## PRKCSH (EF-hand domain-containing protein) in Cavia porcellus

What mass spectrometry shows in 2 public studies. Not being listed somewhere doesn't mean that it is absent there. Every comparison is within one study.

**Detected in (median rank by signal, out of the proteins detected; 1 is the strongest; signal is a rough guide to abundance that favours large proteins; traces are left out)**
  sclera  no. 330 of 6100 (1 study)
  choroid  no. 450 of 6700 (1 study)
  retina  no. 590 of 6600 (1 study)
  cochlea  no. 550 of 1300 (1 study)